**SUMO-activating enzyme subunit 2 (I79_014638), Cricetulus griseus**

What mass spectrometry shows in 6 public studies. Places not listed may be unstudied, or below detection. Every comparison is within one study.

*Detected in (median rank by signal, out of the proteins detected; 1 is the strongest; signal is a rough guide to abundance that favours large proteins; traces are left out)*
* CHO-K1 cells — no. 500 of 3700 (4 studies, 180 to 740)
* CHO cells — no. 600 of 1200 (1 study)
* CHO-K1GS cells — no. 1800 of 4700 (1 study)

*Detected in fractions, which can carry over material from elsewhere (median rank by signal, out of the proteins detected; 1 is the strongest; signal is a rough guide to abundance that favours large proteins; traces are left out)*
* CHO cells, subcellular fractions pooled — no. 1300 of 4600 (1 study)